## AL4 PHD finger protein ALFIN-LIKE 4, Arabidopsis thaliana

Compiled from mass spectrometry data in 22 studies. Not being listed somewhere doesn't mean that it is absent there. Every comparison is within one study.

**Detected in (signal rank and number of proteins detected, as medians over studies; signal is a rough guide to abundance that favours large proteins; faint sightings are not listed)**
  seed [#1800 of 7800 (1 study)]
  seedling [#2000 of 6100 (5 studies, 1900 to 3700)]
  cultured cells [#1600 of 3500 (3 studies, 490 to 2000)]
  root [#2100 of 4800 (5 studies, 1500 to 4600)]
  mature pollen [#1800 of 3700 (1 study)]
  shoot [#2000 of 4100 (2 studies, 1900 to 2100)]
  whole plant [#2600 of 6500 (3 studies, 2300 to 3600)]

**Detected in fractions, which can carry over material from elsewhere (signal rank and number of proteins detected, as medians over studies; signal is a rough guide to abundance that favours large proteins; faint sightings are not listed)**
  cell suspension culture, soluble fraction [#910 of 6000 (1 study)]

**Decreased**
  150 mM NaCl for 2 days vs untreated, in Col-0 — seedlings of Arabidopsis thaliana Col-0 — 1.8x (n=3)
  nitrogen starvation vs control with nitrogen — Arabidopsis thaliana Col-0 plants — 2.1x (n=4)
  nitrogen starvation vs control with nitrogen, in atg5 knockout — Arabidopsis thaliana plants — quantified only in atg5 control (n=4)
  nitrogen starvation vs control with nitrogen, in atg7 knockout — Arabidopsis thaliana plants — 9.2x (n=4)
  nitrogen starvation vs control with nitrogen, in atg8 nine-gene mutant — Arabidopsis thaliana plants — quantified only in atg8 control (n=4)

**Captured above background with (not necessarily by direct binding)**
  TRB1-GFP pull-down vs EDS1-GFP background control — anti-GFP pull-downs from nuclei-enriched extracts of leaves of transgenic Arabidopsis thaliana plants — 2.5x (n=3)
  histone H2B-TurboID pull-down vs nuclear TurboID-YFP control — biotin-labelled streptavidin pull-downs from transgenic Arabidopsis thaliana seedlings expressing nuclear TurboID-YFP — 3x (n=3)
  CHR4 pull-down vs YFP alone — GFP-trap pull-downs from nuclei of Arabidopsis thaliana shoot tissue — 2.7x (n=3)
  AP1 pull-down vs YFP alone — GFP-trap pull-downs from nuclei of Arabidopsis thaliana shoot tissue — 7.8x (n=3)